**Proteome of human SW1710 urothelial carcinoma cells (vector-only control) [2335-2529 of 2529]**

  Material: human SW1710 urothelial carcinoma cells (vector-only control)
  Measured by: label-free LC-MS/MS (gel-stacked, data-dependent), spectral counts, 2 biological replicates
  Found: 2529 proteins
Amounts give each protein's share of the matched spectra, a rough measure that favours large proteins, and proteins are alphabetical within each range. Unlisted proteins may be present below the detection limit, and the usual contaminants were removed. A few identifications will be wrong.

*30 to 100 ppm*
Symbol,Description
ABCB6,ATP-binding cassette sub-family B member 6
ABCF1,ATP-binding cassette sub-family F member 1
ABCF2,ATP-binding cassette sub-family F member 2
ACSM3,"Acyl-coenzyme A synthetase ACSM3, mitochondrial"
ADGRG1,Adhesion G-protein coupled receptor G1
ADGRG6,Adhesion G-protein coupled receptor G6
ALDH3A2,Aldehyde dehydrogenase family 3 member A2
ALDH5A1,"Succinate-semialdehyde dehydrogenase, mitochondrial"
AMFR,E3 ubiquitin-protein ligase AMFR
ANAPC1,Anaphase-promoting complex subunit 1
ANKRD52,Serine/threonine-protein phosphatase 6 regulatory ankyrin repeat subunit C
ARHGAP17,Rho GTPase-activating protein 17
ARMC8,Armadillo repeat-containing protein 8
ATL2,Atlastin-2
ATP6V1G1,V-type proton ATPase subunit G 1
ATRX,Transcriptional regulator ATRX
ATXN2,Ataxin-2
BCL2,Apoptosis regulator Bcl-2
BTAF1,TATA-binding protein-associated factor 172
C11orf54,Ester hydrolase C11orf54
C8orf82,UPF0598 protein C8orf82
CACNA2D1,Voltage-dependent calcium channel subunit alpha-2/delta-1
CD2BP2,CD2 antigen cytoplasmic tail-binding protein 2
CD63,CD63 antigen
CD70,CD70 antigen
CDC27,Cell division cycle protein 27 homolog
CLPTM1,Putative lipid scramblase CLPTM1
COG8,Conserved oligomeric Golgi complex subunit 8
COMMD9,COMM domain-containing protein 9
COMTD1,Catechol O-methyltransferase domain-containing protein 1
CSTF1,Cleavage stimulation factor subunit 1
CUTA,Protein CutA
CYB5R1,NADH-cytochrome b5 reductase 1
CYP20A1,Cytochrome P450 20A1
DCAF13,DDB1- and CUL4-associated factor 13
DCAF8,DDB1- and CUL4-associated factor 8
DCPS,m7GpppX diphosphatase
DDT,D-dopachrome decarboxylase
DHCR7,7-dehydrocholesterol reductase
DHX37,Probable ATP-dependent RNA helicase DHX37
DYNC1LI1,Cytoplasmic dynein 1 light intermediate chain 1
EDF1,Endothelial differentiation-related factor 1
EIF4G3,Eukaryotic translation initiation factor 4 gamma 3
ELOB,Elongin-B
EMP3,Epithelial membrane protein 3
EXOSC2,Exosome complex component RRP4
EXOSC3,Exosome complex component RRP40
EXOSC6,Exosome complex component MTR3
FAM210A,Protein FAM210A
FAR1,Fatty acyl-CoA reductase 1
FLAD1,FAD synthase
FOLR1,Folate receptor alpha
FUT9,4-galactosyl-N-acetylglucosaminide 3-alpha-L-fucosyltransferase 9
G3BP2,Ras GTPase-activating protein-binding protein 2
GFRA1,GDNF family receptor alpha-1
GGH,Gamma-glutamyl hydrolase
GLB1,Beta-galactosidase
GLYR1,Cytokine-like nuclear factor N-PAC
GOLIM4,Golgi integral membrane protein 4
GOLM1,Golgi membrane protein 1
HAT1,Histone acetyltransferase type B catalytic subunit
HDHD3,Haloacid dehalogenase-like hydrolase domain-containing protein 3
HGD,"Homogentisate 1,2-dioxygenase"
HIGD1A,"HIG1 domain family member 1A, mitochondrial"
HOGA1,"4-hydroxy-2-oxoglutarate aldolase, mitochondrial"
HTRA1,Serine protease HTRA1
IFI35,Interferon-induced 35 kDa protein
IFIT5,Interferon-induced protein with tetratricopeptide repeats 5
IMPA1,Inositol monophosphatase 1
IPO8,Importin-8
KDM1B,Lysine-specific histone demethylase 2
KIF14,Kinesin-like protein KIF14
KLHL9,Kelch-like protein 9
LGMN,Legumain
LIG3,DNA ligase 3
LIMS1,LIM and senescent cell antigen-like-containing domain protein 1
LSM2,U6 snRNA-associated Sm-like protein LSm2
LUC7L,Putative RNA-binding protein Luc7-like 1
MAGT1,Dolichyl-diphosphooligosaccharide--protein glycosyltransferase subunit MAGT1
MARCHF5,E3 ubiquitin-protein ligase MARCHF5
MEMO1,Protein MEMO1
MEPCE,7SK snRNA methylphosphate capping enzyme
MESD,LRP chaperone MESD
MFSD5,Molybdate-anion transporter
MKI67,Proliferation marker protein Ki-67
MON1B,Vacuolar fusion protein MON1 homolog B
MOXD1,DBH-like monooxygenase protein 1
MPZL1,Myelin protein zero-like protein 1
MRPL24,Large ribosomal subunit protein uL24m
MRPL49,Large ribosomal subunit protein mL49
MRPS23,Small ribosomal subunit protein mS23
MRPS35,Small ribosomal subunit protein mS35
MTO1,"5-taurinomethyluridine-[tRNA] synthase subunit MTO1, mitochondrial"
MTPAP,"Poly(A) RNA polymerase, mitochondrial"
NAA20,N-alpha-acetyltransferase 20
NADK2,"NAD kinase 2, mitochondrial"
NDUFAF4,NADH dehydrogenase [ubiquinone] 1 alpha subcomplex assembly factor 4
NIT1,Deaminated glutathione amidase
NOSIP,Nitric oxide synthase-interacting protein
NPC2,NPC intracellular cholesterol transporter 2
OGFR,Opioid growth factor receptor
OTULIN,Ubiquitin thioesterase otulin
OXSM,"3-oxoacyl-[acyl-carrier-protein] synthase, mitochondrial"
PAIP1,Polyadenylate-binding protein-interacting protein 1
PARP9,Protein mono-ADP-ribosyltransferase PARP9
PDHX,"Pyruvate dehydrogenase protein X component, mitochondrial"
PDP1,"[Pyruvate dehydrogenase [acetyl-transferring]]-phosphatase 1, mitochondrial"
PDS5B,Sister chromatid cohesion protein PDS5 homolog B
PEX5,Peroxisomal targeting signal 1 receptor
PGAM5,"Serine/threonine-protein phosphatase PGAM5, mitochondrial"
PNPO,Pyridoxine-5'-phosphate oxidase
POLR1B,DNA-directed RNA polymerase I subunit RPA2
PPAT,Amidophosphoribosyltransferase
PPM1F,Protein phosphatase 1F
PPP1CC,Serine/threonine-protein phosphatase PP1-gamma catalytic subunit
PREPL,Prolyl endopeptidase-like
PRKRA,Interferon-inducible double-stranded RNA-dependent protein kinase activator A
PRPSAP1,Phosphoribosyl pyrophosphate synthase-associated protein 1
PTCD1,"Pentatricopeptide repeat-containing protein 1, mitochondrial"
QTRT2,Queuine tRNA-ribosyltransferase accessory subunit 2
RAB31,Ras-related protein Rab-31
RALB,Ras-related protein Ral-B
RDH14,Retinol dehydrogenase 14
RFX1,MHC class II regulatory factor RFX1
RHPN2,Rhophilin-2
RMDN3,Regulator of microtubule dynamics protein 3
RPF2,Ribosome production factor 2 homolog
RPL24,Large ribosomal subunit protein eL24
RPL32,Large ribosomal subunit protein eL32
RPL35,Large ribosomal subunit protein uL29
RPS28,Small ribosomal subunit protein eS28
RPTOR,Regulatory-associated protein of mTOR
RRP7A,Ribosomal RNA-processing protein 7 homolog A
RRS1,Ribosome biogenesis regulatory protein homolog
S100A13,Protein S100-A13
SBF1,Myotubularin-related protein 5
SCAMP1,Secretory carrier-associated membrane protein 1
SCFD2,Sec1 family domain-containing protein 2
SDF2L1,Stromal cell-derived factor 2-like protein 1
SEC11A,Signal peptidase complex catalytic subunit SEC11A
SENP3,Sentrin-specific protease 3
SHTN1,Shootin-1
SKIC2,Superkiller complex protein 2
SKP1,S-phase kinase-associated protein 1
SLC39A7,Zinc transporter SLC39A7
SLC7A5,Large neutral amino acids transporter small subunit 1
SMARCD1,SWI/SNF-related matrix-associated actin-dependent regulator of chromatin subfamily D member 1
SNW1,SNW domain-containing protein 1
SNX12,Sorting nexin-12
SNX17,Sorting nexin-17
SNX29,Sorting nexin-29
SNX4,Sorting nexin-4
SORBS1,Sorbin and SH3 domain-containing protein 1
SPART,Spartin
SRSF2,Serine/arginine-rich splicing factor 2
STEAP3,Metalloreductase STEAP3
STK39,STE20/SPS1-related proline-alanine-rich protein kinase
STX12,Syntaxin-12
STX18,Syntaxin-18
STX5,Syntaxin-5
STXBP2,Syntaxin-binding protein 2
SUCLA2,"Succinate--CoA ligase [ADP-forming] subunit beta, mitochondrial"
SYNJ2BP,Synaptojanin-2-binding protein
TAP1,Antigen peptide transporter 1
TAP2,Antigen peptide transporter 2
TAPBP,Tapasin
TBC1D13,TBC1 domain family member 13
TBL2,Transducin beta-like protein 2
TGFBI,Transforming growth factor-beta-induced protein ig-h3
THOC6,THO complex subunit 6
TM9SF4,Transmembrane 9 superfamily member 4
TMT1A,Thiol S-methyltransferase TMT1A
TPD52,Tumor protein D52
TRABD,TraB domain-containing protein
TRMT2A,tRNA (uracil-5-)-methyltransferase homolog A
TRMT61B,"tRNA (adenine(58)-N(1))-methyltransferase, mitochondrial"
TRNT1,"CCA tRNA nucleotidyltransferase 1, mitochondrial"
TUBB6,Tubulin beta-6 chain
TXNRD2,"Thioredoxin reductase 2, mitochondrial"
UBASH3B,Ubiquitin-associated and SH3 domain-containing protein B
UBFD1,Ubiquitin domain-containing protein UBFD1
UNG,Uracil-DNA glycosylase
UROD,Uroporphyrinogen decarboxylase
USP48,Ubiquitin carboxyl-terminal hydrolase 48
UTP18,U3 small nucleolar RNA-associated protein 18 homolog
UTP25,U3 small nucleolar RNA-associated protein 25 homolog
VBP1,Prefoldin subunit 3
VPS29,Vacuolar protein sorting-associated protein 29
VRK2,Serine/threonine-protein kinase VRK2
WDFY1,WD repeat and FYVE domain-containing protein 1
WDR26,WD repeat-containing protein 26
WDR7,WD repeat-containing protein 7
YES1,Tyrosine-protein kinase Yes
ZNF622,Cytoplasmic 60S subunit biogenesis factor ZNF622
ZW10,Centromere/kinetochore protein zw10 homolog